## Arabidopsis thaliana Succinate--CoA ligase [ADP-forming] subunit beta, mitochondrial (At2g20420)

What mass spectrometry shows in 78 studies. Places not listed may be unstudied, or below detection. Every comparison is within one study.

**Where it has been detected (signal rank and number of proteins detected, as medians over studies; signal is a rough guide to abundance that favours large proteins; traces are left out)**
  cell suspension culture	rank 28 of 4800 (1 study)
  leaf epidermis (Arabidopsis thaliana with Fusarium graminearum)	rank 79 of 3600 (1 study)
  leaf epidermis	rank 83 of 3700 (1 study)
  leaf trichomes	rank 67 of 940 (1 study)
  cultured cells	rank 160 of 3500 (3 studies, 43 to 170)
  root	rank 280 of 4800 (7 studies, 92 to 490)
  whole plant	rank 310 of 4600 (5 studies, 180 to 1000)
  seedling	rank 320 of 3800 (21 studies, middle half 260 to 420)
  shoot	rank 340 of 4100 (6 studies, 260 to 680)
  mature pollen	rank 340 of 3700 (1 study)
  embryo	rank 270 of 1900 (1 study)
  leaf	rank 310 of 2100 (17 studies, middle half 210 to 380)
  seedling (Arabidopsis thaliana with Actinacidiphila cocklensis)	rank 370 of 2400 (1 study)
  seedling (Arabidopsis thaliana with Actinacidiphila bryophytorum)	rank 410 of 2400 (1 study)
  seed	rank 390 of 1400 (3 studies, 360 to 420)
  dry seed	rank 550 of 2800 (1 study)
  rosette	rank 530 of 2500 (5 studies, 260 to 730)

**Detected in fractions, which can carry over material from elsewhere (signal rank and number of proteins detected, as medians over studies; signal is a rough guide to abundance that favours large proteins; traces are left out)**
  cell suspension culture, soluble fraction	rank 42 of 6000 (1 study)
  hypocotyl, cytosol	rank 63 of 2900 (1 study)
  leaf, soluble fraction	rank 78 of 2000 (2 studies, 63 to 93)
  pollen, mitochondria	rank 54 of 880 (1 study)
  cotyledon, soluble fraction	rank 120 of 1800 (1 study)
  chloroplasts	rank 220 of 3700 (1 study)
  leaf, apoplastic fluid	rank 220 of 1300 (1 study)
  leaf, thylakoid membranes	rank 220 of 1100 (2 studies, 160 to 280)
  seed, monosomes	rank 850 of 6300 (1 study)
  leaf, membranes	rank 650 of 2600 (1 study)
  root, plasma membrane	rank 1100 of 4800 (1 study)
  seed, polysomes	rank 1300 of 5300 (1 study)

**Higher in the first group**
  seeds of Arabidopsis thaliana accession Cvi-0 vs seeds of Arabidopsis thaliana accession Col-0; Cvi-0 vs Col-0, imbibed seeds, monosomal fraction: 1.8x (n=3)
  Arabidopsis thaliana Col-0 plants; nitrogen starvation vs control with nitrogen: 1.5x (n=4)

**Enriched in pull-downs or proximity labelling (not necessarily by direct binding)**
  mitochondria from flower buds of Arabidopsis thaliana expressing the IMTACT construct; IMTACT affinity-purified vs crude mitochondrial fraction, flower buds: 1.8x (n=4)
  streptavidin pull-downs of mitochondria from Arabidopsis thaliana root cell cultures; MTF BirA mitochondrial pull-down vs wild-type control pull-down: 3.4x (n=3)
  mRACE affinity purifications from Arabidopsis thaliana root cultures; mRACE pull-down of MTF-labelled mitochondria vs wild-type negative control, root cultures: 3.4x (n=3)
  mRACE affinity purifications from seedlings of Arabidopsis thaliana; mRACE pull-down of MTF-labelled mitochondria vs wild-type negative control, seedlings: 3.7x (n=4)
  streptavidin pull-downs of biotinylated proteins from Arabidopsis thaliana seedlings; Turbo-FMT pull-down vs Turbo-YFP pull-down: 7x (n=2)

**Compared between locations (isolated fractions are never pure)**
  Arabidopsis thaliana; purified trichomes vs trichome-depleted leaf: 5.1x higher (n=4)